CSNK2B – Casein kinase II subunit beta in Bos taurus

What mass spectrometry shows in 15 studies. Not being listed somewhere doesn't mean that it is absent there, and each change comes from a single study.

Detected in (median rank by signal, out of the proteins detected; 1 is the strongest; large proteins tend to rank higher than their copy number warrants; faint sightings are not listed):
- sperm; no. 380 of 1700 (3 studies, 280 to 440)
- 8-12 cell embryo; no. 830 of 1600 (1 study)
- blastocyst; no. 1000 of 2200 (2 studies, 900 to 1100)
- anterior pituitary; no. 1400 of 3800 (1 study)
- granulosa cells; no. 1500 of 4100 (1 study)
- embryo; no. 1000 of 1700 (1 study)
- arcuate nucleus; no. 1600 of 4300 (1 study)
- submandibular gland; no. 1500 of 3100 (1 study)
- 4-6 cell embryo; no. 1100 of 1600 (1 study)
- rumen epithelium; no. 1600 of 3000 (1 study)
- cumulus cells; no. 1400 of 2100 (1 study)
- testis; no. 2400 of 4400 (1 study)
- kidney; no. 2700 of 5200 (1 study)

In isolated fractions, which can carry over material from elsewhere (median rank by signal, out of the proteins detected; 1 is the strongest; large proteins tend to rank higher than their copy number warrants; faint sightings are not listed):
- endometrium, decellularized extracellular matrix; no. 330 of 1900 (1 study)
- oviduct, decellularized extracellular matrix; no. 600 of 2500 (1 study)

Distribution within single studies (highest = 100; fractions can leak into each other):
- endometrium decellularized extracellular matrix 100, oviduct decellularized extracellular matrix 59, ovarian cortex decellularized extracellular matrix 55, ovarian medulla decellularized extracellular matrix 45

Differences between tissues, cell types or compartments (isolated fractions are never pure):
- endometrium vs oviduct — Bos taurus decellularized extracellular matrix — 1.7-fold higher (n=10)